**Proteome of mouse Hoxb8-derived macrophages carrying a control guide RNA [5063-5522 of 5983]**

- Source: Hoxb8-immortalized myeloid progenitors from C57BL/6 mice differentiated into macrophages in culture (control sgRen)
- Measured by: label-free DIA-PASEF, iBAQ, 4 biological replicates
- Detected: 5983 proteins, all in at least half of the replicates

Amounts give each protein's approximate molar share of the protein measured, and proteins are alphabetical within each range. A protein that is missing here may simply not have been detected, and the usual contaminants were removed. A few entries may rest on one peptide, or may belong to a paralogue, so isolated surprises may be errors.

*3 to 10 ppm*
- Aasdhppt, L-aminoadipate-semialdehyde dehydrogenase-phosphopantetheinyl transferase
- Actmap, Actin maturation protease
- Ago3, Protein argonaute-3
- Akap11, A kinase (PRKA) anchor protein 11
- Apba1, Amyloid-beta A4 precursor protein-binding family A member 1
- Atf7ip, Activating transcription factor 7-interacting protein 1
- Atp8b4, Phospholipid-transporting ATPase
- Bltp2, Bridge-like lipid transfer protein family member 2
- Bod1l, Biorientation of chromosomes in cell division protein 1-like 1
- Casp4, Caspase-4
- Ccnb2, G2/mitotic-specific cyclin-B2
- Cgrrf1, Cell growth regulator with RING finger domain protein 1
- Chka, Choline kinase alpha
- Cic, Protein capicua homolog
- Dcp2, m7GpppN-mRNA hydrolase
- Dennd5a, DENN domain-containing protein 5A
- Deptor, DEP domain-containing mTOR-interacting protein
- Dna2, DNA replication ATP-dependent helicase/nuclease DNA2
- Dnlz, DNL-type zinc finger protein
- Dock1, Dedicator of cytokinesis protein 1
- Ep400, E1A-binding protein p400
- Ext2, Exostosin-2
- Gpatch8, G patch domain-containing protein 8
- H2-M3, Histocompatibility 2, M region locus 3
- Herc1, HECT and RLD domain containing E3 ubiquitin protein ligase family member 1
- Ints12, Integrator complex subunit 12
- Kansl2, KAT8 regulatory NSL complex subunit 2
- Lin54, Protein lin-54 homolog
- Lsm5, LSM5 homolog, U6 small nuclear RNA and mRNA degradation associated
- Med31, Mediator of RNA polymerase II transcription subunit 31
- Metrnl, Meteorin-like protein
- Mis12, Protein MIS12 homolog
- Msantd4, Myb/SANT-like DNA-binding domain-containing protein 4
- Mtres1, Mitochondrial transcription rescue factor 1
- Nefl, Neurofilament light polypeptide
- Nfatc2, Nuclear factor of activated T-cells, cytoplasmic 2
- Ngdn, Neuroguidin
- Nlrp1a, NACHT, LRR and PYD domains-containing protein 1a
- Nt5e, 5'-nucleotidase
- Optn, Optineurin
- Pcf11, Pre-mRNA cleavage complex 2 protein Pcf11
- Pex10, Peroxisome biogenesis factor 10
- Pxylp1, 2-phosphoxylose phosphatase 1
- Rad1, Cell cycle checkpoint protein RAD1
- Rsf1, Remodeling and spacing factor 1
- Scaf1, Splicing factor, arginine/serine-rich 19
- Sell, L-selectin
- Shcbp1, SHC SH2 domain-binding protein 1
- Srek1ip1, Protein SREK1IP1
- Taf7, Transcription initiation factor TFIID subunit 7
- Tapbpl, Tapasin-related protein
- Trio, Triple functional domain protein
- Tti1, TELO2-interacting protein 1 homolog
- Txndc11, Thioredoxin domain-containing protein 11
- Ydjc, Carbohydrate deacetylase

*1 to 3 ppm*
- 2700097O09Rik, RIKEN cDNA 2700097O09 gene
- 9930111J21Rik2, RIKEN cDNA 9930111J21 gene 2
- Abca1, Phospholipid-transporting ATPase ABCA1
- Abcc5, ATP-binding cassette sub-family C member 5
- Abl1, Tyrosine-protein kinase ABL1
- Abt1, Activator of basal transcription 1
- Acad10, Acyl-CoA dehydrogenase family member 10
- Acd, Adrenocortical dysplasia protein
- Actb, Actin, beta
- Acvr1b, Activin receptor type-1B
- Acvrl1, Activin receptor type-1-like
- Acyp2, Acylphosphatase-2
- Adap2, Arf-GAP with dual PH domain-containing protein 2
- Akap13, A kinase (PRKA) anchor protein 13
- Alb, Albumin
- Aldh3a2, aldehyde dehydrogenase (NAD(+))
- Aldh5a1, Succinate-semialdehyde dehydrogenase, mitochondrial
- Alg13, N-acetylglucosaminyldiphosphodolichol N-acetylglucosaminyltransferase
- Ambra1, Activating molecule in BECN1-regulated autophagy protein 1
- Angptl2, Angiopoietin-related protein 2
- Ankrd13d, Ankyrin repeat domain-containing protein 13D
- Anln, Anillin
- Aptx, Aprataxin
- Arhgap5, Rho GTPase-activating protein 5
- Arid4a, AT-rich interactive domain-containing protein 4A
- Atf2, Cyclic AMP-dependent transcription factor ATF-2
- Atg14, Beclin 1-associated autophagy-related key regulator
- Atp13a3, Polyamine-transporting ATPase 13A3
- Atp6v0a1, V-type proton ATPase subunit a
- Atrn, Attractin
- Aurka, Aurora kinase A
- Aurkaip1, Small ribosomal subunit protein mS38
- B3galt4, Beta-1,3-galactosyltransferase 4
- B4galt3, Beta-1,4-galactosyltransferase 3
- Baz2b, Bromodomain adjacent to zinc finger domain protein 2B
- Bcl2, Apoptosis regulator Bcl-2
- Bcl6, B-cell lymphoma 6 protein homolog
- Birc2, Baculoviral IAP repeat-containing protein 2
- Bloc1s2, Biogenesis of lysosome-related organelles complex 1 subunit 2
- Bltp3a, UHRF1 (ICBP90) binding protein 1
- Bmp2, Bone morphogenetic protein 2
- Bod1, Biorientation of chromosomes in cell division protein 1
- Brd1, Bromodomain-containing protein 1
- Brms1l, Breast cancer metastasis-suppressor 1-like protein
- Brwd3, Bromodomain and WD repeat-containing protein 3
- Btbd1, BTB/POZ domain-containing protein 1
- Bub1b, Mitotic checkpoint serine/threonine-protein kinase BUB1 beta
- Caap1, Caspase activity and apoptosis inhibitor 1
- Cad, Carbamoyl-phosphate synthetase 2, aspartate transcarbamylase, and dihydroorotase
- Calhm6, Calcium homeostasis modulator protein 6
- Capn15, Calpain 15
- Caskin2, Caskin-2
- Castor1, Cytosolic arginine sensor for mTORC1 subunit 1
- Cbx8, Chromobox protein homolog 8
- Ccdc117, Coiled-coil domain-containing protein 117
- Ccdc137, Coiled-coil domain-containing protein 137
- Ccdc186, Coiled-coil domain-containing protein 186
- Ccdc91, Coiled-coil domain-containing protein 91
- Cct6b, T-complex protein 1 subunit zeta-2
- Cd151, CD151 antigen
- Cd86, T-lymphocyte activation antigen CD86
- Cdc27, Cell division cycle protein 27 homolog
- Cdc42bpg, Serine/threonine-protein kinase MRCK gamma
- Cdc5lrt1, Predicted gene, 32717
- Cdk12, Cyclin-dependent kinase 12
- Cdk5rap2, CDK5 regulatory subunit-associated protein 2
- Cdkn2b, Cyclin-dependent kinase 4 inhibitor B
- Cdpf1, Cysteine-rich DPF motif domain-containing protein 1
- Cdt1, DNA replication factor Cdt1
- Cdyl, Chromodomain Y-like protein
- Cebpa, CCAAT/enhancer-binding protein alpha
- Cenpb, Major centromere autoantigen B
- Cep128, Centrosomal protein of 128 kDa
- Cep192, Centrosomal protein 192
- Cep63, Centrosomal protein of 63 kDa
- Cerk, Ceramide kinase
- Champ1, Chromosome alignment-maintaining phosphoprotein 1
- Chd1l, Chromodomain-helicase-DNA-binding protein 1-like
- Chfr, E3 ubiquitin-protein ligase CHFR
- Clec4a1, C-type lectin domain family 4, member a1
- Clec4b2, Antigen presenting cell lectin-like receptor A1
- Cnot6, CCR4-NOT transcription complex subunit 6
- Cript, Cysteine-rich PDZ-binding protein
- Crtap, Cartilage-associated protein
- Crtc1, CREB-regulated transcription coactivator 1
- Crybg3, Beta-gamma crystallin domain containing 3
- Cyb5d2, Neuferricin
- Cyp4f13, Cytochrome P450, family 4, subfamily f, polypeptide 13
- Dag1, Dystroglycan 1
- Ddx55, ATP-dependent RNA helicase DDX55
- Dennd4a, DENN/MADD domain containing 4A
- Depdc5, GATOR1 complex protein DEPDC5
- Diras2, GTP-binding protein Di-Ras2
- Dnajc14, DnaJ homolog subfamily C member 14
- Dnajc15, DnaJ homolog subfamily C member 15
- Dnajc25, DnaJ homolog subfamily C member 25
- Dnajc30, DnaJ homolog subfamily C member 30, mitochondrial
- Dnmbp, Dynamin-binding protein
- Dpagt1, UDP-N-acetylglucosamine--dolichyl-phosphate N-acetylglucosaminephosphotransferase
- Dpep3, Dipeptidase 3
- Dusp6, Dual specificity protein phosphatase 6
- Dusp7, Dual specificity protein phosphatase 7
- Dvl2, Segment polarity protein dishevelled homolog DVL-2
- E2f2, Transcription factor E2F2
- Ebag9, Receptor-binding cancer antigen expressed on SiSo cells
- Entpd4, Ectonucleoside triphosphate diphosphohydrolase 4
- Entpd6, Ectonucleoside triphosphate diphosphohydrolase 6
- Eola1, Protein EOLA1
- Erich1, Glutamate rich 1
- Esf1, ESF1 homolog
- Fam110a, Protein FAM110A
- Fam120b, Constitutive coactivator of peroxisome proliferator-activated receptor gamma
- Fam120c, Constitutive coactivator of PPAR-gamma-like protein 2
- Fam210b, Protein FAM210B, mitochondrial
- Fam221a, Protein FAM221A
- Fbxl4, F-box/LRR-repeat protein 4
- Fbxo33, F-box only protein 33
- Fbxo45, F-box/SPRY domain-containing protein 1
- Fgd6, FYVE, RhoGEF and PH domain-containing protein 6
- Flywch1, FLYWCH-type zinc finger-containing protein 1
- Fmc1, Protein FMC1 homolog
- Fnip1, Folliculin-interacting protein 1
- Fnip2, Folliculin-interacting protein 2
- Foxj3, Forkhead box protein J3
- Foxo3, Forkhead box protein O3
- Fpgt, Fucose-1-phosphate guanylyltransferase
- Fpr1, fMet-Leu-Phe receptor
- Gas2, Growth arrest-specific protein 2
- Gas2l1, GAS2-like protein 1
- Gemin6, Gem-associated protein 6
- Gm5431, Predicted gene 5431
- Gng11, Guanine nucleotide-binding protein G(I)/G(S)/G(O) subunit gamma-11
- Gnl3l, Guanine nucleotide-binding protein-like 3-like protein
- Gpn2, GPN-loop GTPase 2
- Gpr108, Protein GPR108
- Gpr180, Integral membrane protein GPR180
- Gstcd, Glutathione S-transferase C-terminal domain-containing protein
- Gtf2h3, General transcription factor IIH subunit 3
- H13, Histocompatibility 13
- Haao, 3-hydroxyanthranilate 3,4-dioxygenase
- Hace1, E3 ubiquitin-protein ligase HACE1
- Has1, Hyaluronan synthase 1
- Hbs1l, Hbs1-like (S. cerevisiae)
- Helz, Probable helicase with zinc finger domain
- Herc2, E3 ubiquitin-protein ligase HERC2
- Hmmr, Hyaluronan mediated motility receptor
- Hp, Haptoglobin
- Hspa1a, Heat shock 70 kDa protein 1A
- Hycc2, Hyccin 2
- Iap, IgE-binding protein
- Ibtk, Inhibitor of Bruton tyrosine kinase
- Ifit3b, Interferon-induced protein with tetratricopeptide repeats 3B
- Ifrd2, Interferon-related developmental regulator 2
- Ighmbp2, DNA helicase
- Il4r, Interleukin-4 receptor subunit alpha
- Ing1, Inhibitor of growth protein 1
- Ing2, Inhibitor of growth protein 2
- Ino80, Chromatin-remodeling ATPase INO80
- Ints6l, Integrator complex subunit 6-like
- Itfg2, KICSTOR complex protein ITFG2
- Itgb3, Integrin beta-3
- Jade2, E3 ubiquitin-protein ligase Jade-2
- Kbtbd2, Kelch repeat and BTB domain-containing protein 2
- Kbtbd4, Kelch repeat and BTB domain-containing protein 4
- Kif20a, Kinesin-like protein KIF20A
- Kif4, Chromosome-associated kinesin KIF4
- Kmt5c, Histone-lysine N-methyltransferase KMT5C
- Leprot, Leptin receptor gene-related protein
- Leprotl1, Leptin receptor overlapping transcript-like 1
- Lgalsl, Galectin-related protein
- Lipo2, Lipase
- Lire1, LINE-1 retrotransposable element ORF1 protein
- Lnx2, Ligand of Numb protein X 2
- Loxhd1, Lipoxygenase homology domains 1
- Lrba, LPS-responsive beige-like anchor
- Lrp10, Low-density lipoprotein receptor-related protein 10
- Lrrk1, Leucine-rich repeat serine/threonine-protein kinase 1
- Lsm14b, Protein LSM14 homolog B
- Luzp1, Leucine zipper protein 1
- Lyrm7, Complex III assembly factor LYRM7
- Maco1, Macoilin
- Mafb, Transcription factor MafB
- Map3k6, mitogen-activated protein kinase kinase kinase
- Mapda, N6-Methyl-AMP deaminase
- Marf1, Meiosis regulator and mRNA stability factor 1
- Mblac2, Acyl-coenzyme A thioesterase MBLAC2
- Mbnl2, Muscleblind like splicing factor 2
- Mcur1, Mitochondrial calcium uniporter regulator 1
- Mettl5, rRNA N(6)-adenosine-methyltransferase METTL5
- Mgme1, Mitochondrial genome maintenance exonuclease 1
- Mief2, Mitochondrial dynamics protein MID49
- Mmtag2, Multiple myeloma tumor-associated protein 2 homolog
- Morc2a, ATPase MORC2A
- Mospd1, Motile sperm domain-containing protein 1
- Mplkip, M-phase-specific PLK1-interacting protein
- Mr1, Major histocompatibility complex class I-related protein 1
- Mrm2, rRNA methyltransferase 2, mitochondrial
- Mrm3, rRNA methyltransferase 3, mitochondrial
- Ms4a6b, Membrane-spanning 4-domains subfamily A member 6B
- Msl1, Male-specific lethal 1 homolog
- Mtf1, Metal regulatory transcription factor 1
- Mtfmt, Methionyl-tRNA formyltransferase, mitochondrial
- Mthfsd, Methenyltetrahydrofolate synthase domain-containing protein
- Mtrf1, Peptide chain release factor 1, mitochondrial
- Mtx3, Metaxin
- N4bp1, NEDD4-binding protein 1
- Naa10, N-terminal amino-acid N(alpha)-acetyltransferase NatA
- Nbeal1, Neurobeachin like 1
- Nckap5l, Nck-associated protein 5-like
- Ncoa4, Nuclear receptor coactivator 4
- Ndel1, Nuclear distribution protein nudE-like 1
- Nectin2, Nectin-2
- Neurl2, Neuralized E3 ubiquitin protein ligase 2
- Nfx1, Transcriptional repressor NF-X1
- Nhej1, Non-homologous end-joining factor 1
- Nipa1, Magnesium transporter NIPA1
- Nkap, NF-kappa-B-activating protein
- Nktr, NK-tumor recognition protein
- Noa1, Nitric oxide-associated protein 1
- Nom1, Nucleolar MIF4G domain-containing protein 1
- Nostrin, Nostrin
- Nrde2, Nuclear exosome regulator NRDE2
- Nsrp1, Nuclear speckle splicing regulatory protein 1
- Nsun5, 28S rRNA (cytosine-C(5))-methyltransferase
- Nusap1, Nucleolar and spindle-associated protein 1
- Nxn, Nucleoredoxin
- Ogfod2, 2-oxoglutarate and iron-dependent oxygenase domain-containing protein 2
- Oma1, Metalloendopeptidase OMA1, mitochondrial
- Or2w1, Olfactory receptor
- P2ry6, P2Y purinoceptor 6
- Paip2, Polyadenylate-binding protein-interacting protein 2
- Pank1, Pantothenate kinase 1
- Pawr, PRKC apoptosis WT1 regulator protein
- Paxip1, PAX-interacting protein 1
- Pde4a, 3',5'-cyclic-AMP phosphodiesterase 4A
- Pde4dip, Phosphodiesterase 4D interacting protein (myomegalin)
- Pdss2, All trans-polyprenyl-diphosphate synthase PDSS2
- Pex12, Peroxisome assembly protein 12
- Pgap1, GPI inositol-deacylase
- Phf11b, PHD finger protein 11B
- Phrf1, PHD and RING finger domain-containing protein 1
- Phykpl, 5-phosphohydroxy-L-lysine phospho-lyase
- Pigb, GPI alpha-1,2-mannosyltransferase 3
- Pigl, N-acetylglucosaminyl-phosphatidylinositol de-N-acetylase
- Pin1rt1, Peptidyl-prolyl cis-trans isomerase
- Pinx1, PIN2/TERF1-interacting telomerase inhibitor 1
- Plau, Urokinase-type plasminogen activator
- Plekhm3, Pleckstrin homology domain-containing family M member 3
- Plk1, Serine/threonine-protein kinase PLK1
- Plxdc1, Plexin domain-containing protein 1
- Pnpla8, Calcium-independent phospholipase A2-gamma
- Polr3d, DNA-directed RNA polymerase III subunit RPC4
- Polr3e, DNA-directed RNA polymerase III subunit RPC5
- Polr3h, DNA-directed RNA polymerase III subunit RPC8
- Pomgnt1, Protein O-linked-mannose beta-1,2-N-acetylglucosaminyltransferase 1
- Ppfia1, Protein tyrosine phosphatase, receptor type, f polypeptide (PTPRF),-interacting protein (liprin), alpha 1
- Ppp1r3d, Protein phosphatase 1 regulatory subunit
- Ppp2r3c, Serine/threonine-protein phosphatase 2A regulatory subunit B'' subunit gamma
- Prdm2, PR domain containing 2, with ZNF domain
- Prkab2, 5'-AMP-activated protein kinase subunit beta-2
- Prkag2, 5'-AMP-activated protein kinase subunit gamma-2
- Prkdc, DNA-dependent protein kinase catalytic subunit
- Prnp, Major prion protein
- Proser1, Proline and serine-rich protein 1
- Prrc2b, Proline-rich coiled-coil 2B
- Prune2, Protein prune homolog 2
- Psma8, Proteasome subunit alpha type-8
- Ptcd1, Pentatricopeptide repeat-containing protein 1, mitochondrial
- Ptger2, Prostaglandin E2 receptor EP2 subtype
- Pzp, Pregnancy zone protein
- Q9CWB7, Glutaredoxin-like protein C5orf63 homolog
- Rab6b, Ras-related protein Rab-6B
- Rad17, Cell cycle checkpoint protein RAD17
- Rad9a, Cell cycle checkpoint control protein RAD9A
- Rasa2, Ras GTPase-activating protein 2
- Rasal1, RasGAP-activating-like protein 1
- Rasgrp2, RAS guanyl-releasing protein 2
- Rassf3, Ras association domain-containing protein 3
- Rbm15b, Putative RNA-binding protein 15B
- Rbm45, RNA-binding protein 45
- Rdh10, Retinol dehydrogenase 10
- Rfx5, DNA-binding protein Rfx5
- Rif1, Telomere-associated protein RIF1
- Ring1, E3 ubiquitin-protein ligase RING1
- Rlim, E3 ubiquitin-protein ligase RLIM
- Rnf135, E3 ubiquitin-protein ligase RNF135
- Rnf17, RING finger protein 17
- Rreb1, Ras-responsive element-binding protein 1
- Rspry1, RING finger and SPRY domain-containing protein 1
- Rwdd2b, RWD domain-containing protein 2B
- S1pr2, Sphingosine 1-phosphate receptor 2
- Sav1, Protein salvador homolog 1
- Sccpdh, Saccharopine dehydrogenase-like oxidoreductase
- Sdccag8, Serologically defined colon cancer antigen 8 homolog
- Sdhaf1, Succinate dehydrogenase assembly factor 1, mitochondrial
- Sdhaf3, Succinate dehydrogenase assembly factor 3, mitochondrial
- Secisbp2, Selenocysteine insertion sequence-binding protein 2
- Serac1, Protein SERAC1
- Sergef, Secretion-regulating guanine nucleotide exchange factor
- Serpinb1b, Leukocyte elastase inhibitor B
- Sesn2, Sestrin-2
- Sft2d3, Vesicle transport protein SFT2C
- Sh2b1, SH2B adapter protein 1
- Sh3bp5, SH3 domain-binding protein 5
- Shkbp1, SH3KBP1-binding protein 1
- Shq1, Protein SHQ1 homolog
- Sigirr, Single Ig IL-1-related receptor
- Slc10a7, Sodium/bile acid cotransporter 7
- Slc16a10, Monocarboxylate transporter 10
- Slc22a4, Solute carrier family 22 member 4
- Slc28a2, Sodium/nucleoside cotransporter 2
- Slc2a9, Solute carrier family 2, facilitated glucose transporter member 9
- Slc38a1, Sodium-coupled neutral amino acid symporter 1
- Slc39a6, Zinc transporter ZIP6
- Slc41a2, Solute carrier family 41 member 2
- Slc43a3, Equilibrative nucleobase transporter 1
- Slc5a3, Sodium/myo-inositol cotransporter
- Smc6, Structural maintenance of chromosomes protein 6
- Smg6, Telomerase-binding protein EST1A
- Smg7, Nonsense-mediated mRNA decay factor SMG7
- Smyd3, Histone-lysine N-methyltransferase SMYD3
- Snupn, Snurportin-1
- Snx19, Sorting nexin-19
- Snx29, Sorting nexin-29
- Sos1, Son of sevenless homolog 1
- Spdl1, Protein Spindly
- Sppl2b, Signal peptide peptidase-like 2B
- Spty2d1, Protein SPT2 homolog
- Ssna1, Microtubule nucleation factor SSNA1
- St3gal4, CMP-N-acetylneuraminate-beta-galactosamide-alpha-2,3-sialyltransferase 4
- St6gal1, Beta-galactoside alpha-2,6-sialyltransferase 1
- Stard8, StAR-related lipid transfer protein 8
- Sufu, Suppressor of fused homolog
- Susd3, Sushi domain-containing protein 3
- Tada3, Transcriptional adapter 3
- Taf13, Transcription initiation factor TFIID subunit 13
- Taf8, Transcription initiation factor TFIID subunit 8
- Tars3, Threonine--tRNA ligase 2, cytoplasmic
- Tasl, TLR adapter interacting with SLC15A4 on the lysosome
- Tasor, Protein TASOR
- Tcf12, Transcription factor 12
- Tcn2, Transcobalamin-2
- Tdp2, Tyrosyl-DNA phosphodiesterase 2
- Them4, Acyl-coenzyme A thioesterase THEM4
- Timeless, Protein timeless homolog
- Tmem128, Transmembrane protein 128
- Tmem131, Transmembrane protein 131
- Tmem201, Transmembrane protein 201
- Tmem223, Transmembrane protein 223
- Tnfsf9, Tumor necrosis factor ligand superfamily member 9
- Tnrc6a, Trinucleotide repeat-containing gene 6A protein
- Tnrc6b, Trinucleotide repeat-containing gene 6B protein
- Tpra1, Transmembrane protein adipocyte-associated 1
- Traf3, TNF receptor-associated factor 3
- Trak2, Trafficking protein, kinesin binding 2
- Trim41, E3 ubiquitin-protein ligase TRIM41
- Trim8, E3 ubiquitin-protein ligase TRIM8
- Trmt10a, tRNA methyltransferase 10 homolog A
- Trpc4ap, Short transient receptor potential channel 4-associated protein
- Tsen2, tRNA-splicing endonuclease subunit Sen2
- Ttc17, Tetratricopeptide repeat protein 17
- Ttc19, Tetratricopeptide repeat protein 19, mitochondrial
- Tubgcp5, Gamma-tubulin complex component 5
- Tusc1, Tumor suppressor candidate gene 1 protein homolog
- Twsg1, Twisted gastrulation protein homolog 1
- Ugcg, Ceramide glucosyltransferase
- Unc45a, Unc-45 myosin chaperone A
- Uqcc4, Ubiquinol-cytochrome c reductase complex assembly factor 4
- Usp22, Ubiquitin carboxyl-terminal hydrolase 22
- Usp32, Ubiquitin carboxyl-terminal hydrolase 32
- Vcf1, Family with sequence similarity 104, member A
- Vps13b, Intermembrane lipid transfer protein VPS13B
- Vps13d, Vacuolar protein sorting 13D
- Vps72, Vacuolar protein sorting-associated protein 72 homolog
- Wdr47, WD repeat-containing protein 47
- Wdr89, WD repeat-containing protein 89
- Wsb1, WD repeat and SOCS box-containing protein 1
- Xpa, DNA repair protein complementing XP-A cells homolog
- Xpc, DNA repair protein complementing XP-C cells homolog
- Yaf2, YY1-associated factor 2
- Yju2, Splicing factor YJU2
- Zbtb14, Zinc finger and BTB domain-containing protein 14
- Zcchc10, Zinc finger CCHC domain-containing protein 10
- Zcchc9, Zinc finger CCHC domain-containing protein 9
- Zcrb1, Zinc finger CCHC-type and RNA-binding motif-containing protein 1
- Zdhhc12, Palmitoyltransferase ZDHHC12
- Zdhhc14, Palmitoyltransferase ZDHHC14
- Zdhhc17, Palmitoyltransferase ZDHHC17
- Zdhhc9, Palmitoyltransferase ZDHHC9
- Zer1, Protein zer-1 homolog
- Zfc3h1, Zinc finger, C3H1-type containing
- Zfp444, Zinc finger protein 444
- Zfp971, Zinc finger protein 971
- Zmiz2, Zinc finger MIZ domain-containing protein 2
- Zmym2, Zinc finger MYM-type protein 2
- Znf24, Zinc finger protein 24
- Znf263, Zinc finger protein 263
- Znf318, Zinc finger protein 318
- Znf592, Zinc finger protein 592
- Znf668, Zinc finger protein 668
- Znf703, Zinc finger protein 703
- Znf710, Zinc finger protein 710
- Znf865, Zinc finger protein 865
- Znhit2, Zinc finger HIT domain-containing protein 2
- Znhit3, Zinc finger HIT domain-containing protein 3